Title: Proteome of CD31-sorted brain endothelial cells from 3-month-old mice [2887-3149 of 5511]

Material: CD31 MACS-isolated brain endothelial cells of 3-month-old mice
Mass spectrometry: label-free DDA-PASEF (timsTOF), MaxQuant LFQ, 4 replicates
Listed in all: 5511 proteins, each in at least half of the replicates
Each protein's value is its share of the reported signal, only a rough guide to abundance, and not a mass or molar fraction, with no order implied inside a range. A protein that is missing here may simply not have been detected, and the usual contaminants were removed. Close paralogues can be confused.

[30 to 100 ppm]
Aass Alpha-aminoadipic semialdehyde synthase, mitochondrial
Abraxas2 BRISC complex subunit Abraxas 2
Acbd5 Acyl-CoA-binding domain-containing protein 5
Acer2 Alkaline ceramidase 2
Acot11 Acyl-coenzyme A thioesterase 11
Acvrl1 Activin receptor type-1-like
Adgre5 Adhesion G protein-coupled receptor E5
Ado 2-aminoethanethiol dioxygenase
Afap1l1 Actin filament-associated protein 1-like 1
Agpat1 1-acyl-sn-glycerol-3-phosphate acyltransferase alpha
Ap1s2 AP-1 complex subunit sigma-2
Arfrp1 ADP-ribosylation factor-related protein 1
Arih1 E3 ubiquitin-protein ligase ARIH1
Aspscr1 Tether containing UBX domain for GLUT4
Atp13a5 Probable cation-transporting ATPase 13A5
Atp6v1g2 V-type proton ATPase subunit G 2
Atp7a Copper-transporting ATPase 1
Atrx Transcriptional regulator ATRX
Atxn10 Ataxin-10
Babam1 BRISC and BRCA1-A complex member 1
Bicd2 Protein bicaudal D homolog 2
Bmpr2 Bone morphogenetic protein receptor type-2
Bzw1 eIF5-mimic protein 2
Calb1 Calbindin
Casp6 Caspase-6
Ccdc6 Coiled-coil domain-containing protein 6
Ccdc91 Coiled-coil domain-containing protein 91
Cd180 CD180 antigen
Cd2bp2 CD2 antigen cytoplasmic tail-binding protein 2
Cdh13 Cadherin-13
Ceacam1 Cell adhesion molecule CEACAM1
Cfdp1 Craniofacial development protein 1
Cggbp1 CGG triplet repeat-binding protein 1
Chn2 Beta-chimaerin
Ciapin1 Anamorsin
Cisd3 CDGSH iron-sulfur domain-containing protein 3, mitochondrial
Clasp2 CLIP-associating protein 2
Clmn Calmin
Coa7 Cytochrome c oxidase assembly factor 7
Commd3 COMM domain-containing protein 3
Commd6 COMM domain-containing protein 6
Commd9 COMM domain-containing protein 9
Cpd Carboxypeptidase D
Csnk1a1 Casein kinase I isoform alpha
Ctif CBP80/20-dependent translation initiation factor
Ctnnal1 Alpha-catulin
Ctnnbip1 Beta-catenin-interacting protein 1
Ctps1 CTP synthase 1
Ctr9 RNA polymerase-associated protein CTR9 homolog
Cttnbp2nl CTTNBP2 N-terminal-like protein
Cul2 Cullin-2
Cul4b Cullin-4B
Cyp2j9 unspecific monooxygenase
Dcaf8 DDB1- and CUL4-associated factor 8
Ddx19a ATP-dependent RNA helicase DDX19A
Dglucy D-glutamate cyclase, mitochondrial
Dhx29 ATP-dependent RNA helicase DHX29
Dock4 Dedicator of cytokinesis protein 4
Dpy19l1 Protein C-mannosyl-transferase DPY19L1
Ecsit Evolutionarily conserved signaling intermediate in Toll pathway, mitochondrial
Efr3b Protein EFR3 homolog B
Eif1ax Eukaryotic translation initiation factor 1A, X-chromosomal
Eif3j1/Eif3j2 Eukaryotic translation initiation factor 3 subunit J-A
Eif4g3 Eukaryotic translation initiation factor 4 gamma 3
Eif5b Eukaryotic translation initiation factor 5B
Enoph1 Enolase-phosphatase E1
Epb41l3 Band 4.1-like protein 3
Eri3 ERI1 exoribonuclease 3
Exoc3 Exocyst complex component 3
Exog Nuclease EXOG, mitochondrial
Fah Fumarylacetoacetase
Fblim1 Filamin-binding LIM protein 1
Fdxr NADPH:adrenodoxin oxidoreductase, mitochondrial
Fhip2a FHF complex subunit HOOK interacting protein 2A
Fn1 Fibronectin
Frg1 Protein FRG1
Fto Alpha-ketoglutarate-dependent dioxygenase FTO
Fxr2 RNA-binding protein FXR2
Gabpa GA-binding protein alpha chain
Gak Cyclin-G-associated kinase
Galk2 N-acetylgalactosamine kinase
Gatad2b Transcriptional repressor p66-beta
Gba2 Non-lysosomal glucosylceramidase
Gclc Glutamate--cysteine ligase catalytic subunit
Gmds GDP-mannose 4,6 dehydratase
Gng7 Guanine nucleotide-binding protein G(I)/G(S)/G(O) subunit gamma-7
Gnpda1 Glucosamine-6-phosphate deaminase 1
Golga7 Golgin subfamily A member 7
Grsf1 G-rich sequence factor 1
Gsdmd Gasdermin-D
Gstt1 Glutathione S-transferase theta-1
Hacl1 2-hydroxyacyl-CoA lyase 1
Hdhd5 Haloacid dehalogenase-like hydrolase domain-containing 5
Hectd1 E3 ubiquitin-protein ligase HECTD1
Hras GTPase HRas
Hs2st1 Heparan sulfate 2-O-sulfotransferase 1
Hspa13 Heat shock 70 kDa protein 13
Hspg2 Basement membrane-specific heparan sulfate proteoglycan core protein
Igbp1 Immunoglobulin-binding protein 1
Insr Insulin receptor
Itprid2 Protein ITPRID2
Kcnk1 Potassium channel subfamily K member 1
Kdm1a Lysine-specific histone demethylase 1A
Klc4 Kinesin light chain 4
Kxd1 KxDL motif-containing protein 1
Lclat1 Lysocardiolipin acyltransferase 1
Lipa Lysosomal acid lipase/cholesteryl ester hydrolase
Lmcd1 LIM and cysteine-rich domains protein 1
Lss Lanosterol synthase
Luc7l Putative RNA-binding protein Luc7-like 1
Lyrm4 LYR motif-containing protein 4
Lyz2 Lysozyme C-2
Magi3 Membrane-associated guanylate kinase, WW and PDZ domain-containing protein 3
Maip1 m-AAA protease-interacting protein 1, mitochondrial
Man2c1 Alpha-mannosidase 2C1
Map4k4 Mitogen-activated protein kinase kinase kinase kinase 4
Map9 Microtubule-associated protein 9
Mapkapk2 MAP kinase-activated protein kinase 2
Mcat Malonyl-CoA-acyl carrier protein transacylase, mitochondrial
Mcts1 Malignant T-cell-amplified sequence 1
Mfn1 Mitofusin-1
Mfn2 Mitofusin-2
Mier1 Mesoderm induction early response protein 1
Mlf2 Myeloid leukemia factor 2
Mndal Myeloid cell nuclear differentiation antigen-like protein
Mocs3 Adenylyltransferase and sulfurtransferase MOCS3
Mrpl14 Large ribosomal subunit protein uL14m
Mrpl16 Large ribosomal subunit protein uL16m
Mrpl55 Large ribosomal subunit protein mL55
Mrps23 Small ribosomal subunit protein mS23
Mrs2 Magnesium transporter MRS2 homolog, mitochondrial
Mtfr1l Mitochondrial fission regulator 1-like
Mthfd1l Monofunctional C1-tetrahydrofolate synthase, mitochondrial
Mtpap Poly(A) RNA polymerase, mitochondrial
Nck1 SH2/SH3 adapter protein Nck1
Ndufaf3 NADH dehydrogenase [ubiquinone] 1 alpha subcomplex assembly factor 3
Ndufaf7 Protein arginine methyltransferase NDUFAF7, mitochondrial
Nelfa Negative elongation factor A
Nelfe Negative elongation factor E
Nfix Nuclear factor 1 X-type
Nfkb1 Nuclear factor NF-kappa-B p105 subunit
Nhsl2 NHS-like protein 2
Nit1 Deaminated glutathione amidase
Nmi N-myc-interactor
Nop10 H/ACA ribonucleoprotein complex subunit 3
Nr3c1 Glucocorticoid receptor
Nubpl Iron-sulfur cluster transfer protein NUBPL
Nudcd2 NudC domain-containing protein 2
Nudt14 Uridine diphosphate glucose pyrophosphatase NUDT14
Nudt7 Peroxisomal coenzyme A diphosphatase NUDT7
Nup214 Nuclear pore complex protein Nup214
Oxr1 Oxidation resistance protein 1
Oxsm 3-oxoacyl-[acyl-carrier-protein] synthase, mitochondrial
Pafah1b3 Platelet-activating factor acetylhydrolase IB subunit alpha1
Paxbp1 PAX3- and PAX7-binding protein 1
Pbxip1 Pre-B-cell leukemia transcription factor-interacting protein 1
Pdgfrb Platelet-derived growth factor receptor beta
Pfdn2 Prefoldin subunit 2
Pfdn6 Prefoldin subunit 6
Pgm2l1 Glucose 1,6-bisphosphate synthase
Phactr4 Phosphatase and actin regulator 4
Phf2 Lysine-specific demethylase PHF2
Phldb1 Pleckstrin homology-like domain family B member 1
Pik3c2a Phosphatidylinositol 4-phosphate 3-kinase C2 domain-containing subunit alpha
Pik3r4 Phosphoinositide 3-kinase regulatory subunit 4
Plgrkt Plasminogen receptor (KT)
Plod3 Multifunctional procollagen lysine hydroxylase and glycosyltransferase LH3
Pofut2 GDP-fucose protein O-fucosyltransferase 2
Polk DNA polymerase kappa
Polr2c DNA-directed RNA polymerase II subunit RPB3
Ppif Peptidyl-prolyl cis-trans isomerase F, mitochondrial
Ppm1l Protein phosphatase 1L
Ppp2r5e Serine/threonine-protein phosphatase 2A 56 kDa regulatory subunit epsilon isoform
Ppp3r1 Calcineurin subunit B type 1
Ppp4c Serine/threonine-protein phosphatase 4 catalytic subunit
Ppp4r2 Serine/threonine-protein phosphatase 4 regulatory subunit 2
Prkra Interferon-inducible double-stranded RNA-dependent protein kinase activator A
Prpf3 U4/U6 small nuclear ribonucleoprotein Prp3
Prrc2a Protein PRRC2A
Prrt2 Proline-rich transmembrane protein 2
Ptcd3 Small ribosomal subunit protein mS39
Ptn Pleiotrophin
Ptpn23 Tyrosine-protein phosphatase non-receptor type 23
Q8C3W1 Uncharacterized protein C1orf198 homolog
Rab3gap1 Rab3 GTPase-activating protein catalytic subunit
Ramp2 Receptor activity-modifying protein 2
Ranbp3 Ran-binding protein 3
Rbm17 Splicing factor 45
Rcsd1 CapZ-interacting protein
Rflnb Refilin-B
Rmc1 Regulator of MON1-CCZ1 complex
Rps6ka5 Ribosomal protein S6 kinase alpha-5
Rragc Ras-related GTP-binding protein C
Rsl1d1 Ribosomal L1 domain-containing protein 1
Rsph9 Radial spoke head protein 9 homolog
Scrn1 Secernin-1
Sdf4 45 kDa calcium-binding protein
Sec24d SEC24 homolog D, COPII coat complex component
Selenoi Ethanolaminephosphotransferase 1
Septin5 Septin-5
Serhl Serine hydrolase-like protein
Shroom4 Protein Shroom4
Slc12a5 Solute carrier family 12 member 5
Slc25a42 Mitochondrial coenzyme A transporter SLC25A42
Slc27a4 Long-chain fatty acid transport protein 4
Slc6a9 Sodium- and chloride-dependent glycine transporter 1
Slirp SRA stem-loop-interacting RNA-binding protein, mitochondrial
Smarca2 SWI/SNF-related matrix-associated actin-dependent regulator of chromatin subfamily A member 2
Smpdl3a Cyclic GMP-AMP phosphodiesterase SMPDL3A
Snap47 Synaptosomal-associated protein 47
Snapin SNARE-associated protein Snapin
Snrnp27 U4/U6.U5 small nuclear ribonucleoprotein 27 kDa protein
Snx18 Sorting nexin-18
Soat1 Sterol O-acyltransferase 1
Sort1 Sortilin
Sp110 Sp110 nuclear body protein
Steap2 Metalloreductase STEAP2
Strn3 Striatin-3
Stx18 Syntaxin-18
Stxbp2 Syntaxin-binding protein 2
Syngr2 Synaptogyrin-2
Tacc2 Transforming acidic coiled-coil-containing protein 2
Tbc1d13 TBC1 domain family member 13
Tbc1d15 TBC1 domain family member 15
Thoc5 THO complex subunit 5 homolog
Thoc6 THO complex subunit 6 homolog
Timm10b Mitochondrial import inner membrane translocase subunit Tim10 B
Timmdc1 Complex I assembly factor TIMMDC1, mitochondrial
Tmem115 Transmembrane protein 115
Tmem165 Putative divalent cation/proton antiporter TMEM165
Tmem245 Transmembrane protein 245
Tns3 Tensin-3
Tor1aip2 Torsin-1A-interacting protein 2
Tor1b Torsin-1B
Tpp2 Tripeptidyl-peptidase 2
Trabd TraB domain-containing protein
Trappc12 Trafficking protein particle complex subunit 12
Trappc5 Trafficking protein particle complex subunit 5
Trappc8 Trafficking protein particle complex 8
Trip12 E3 ubiquitin-protein ligase TRIP12
Ttc1 Tetratricopeptide repeat protein 1
Ttll12 Tubulin--tyrosine ligase-like protein 12
Ttyh1 Protein tweety homolog 1
Ubr1 E3 ubiquitin-protein ligase UBR1
Ubxn6 UBX domain-containing protein 6
Uchl5 Ubiquitin carboxyl-terminal hydrolase isozyme L5
Ufsp2 Ufm1-specific protease 2
Unc119b Protein unc-119 homolog B
Uqcc1 Ubiquinol-cytochrome c reductase complex assembly factor 1
Vamp4 Vesicle-associated membrane protein 4
Vps50 Syndetin
Wapl Wings apart-like protein homolog
Washc5 WASH complex subunit 5
Wdr26 WD repeat-containing protein 26
Wdr37 WD repeat-containing protein 37
Xaf1 XIAP-associated factor 1
Zbtb20 Zinc finger and BTB domain-containing protein 20
Zbtb8os Protein archease
Zc3h18 Zinc finger CCCH domain-containing protein 18
Zfpl1 Zinc finger protein-like 1
Zfr Zinc finger RNA-binding protein
Znf185 Zinc finger protein 185
Znf326 DBIRD complex subunit ZNF326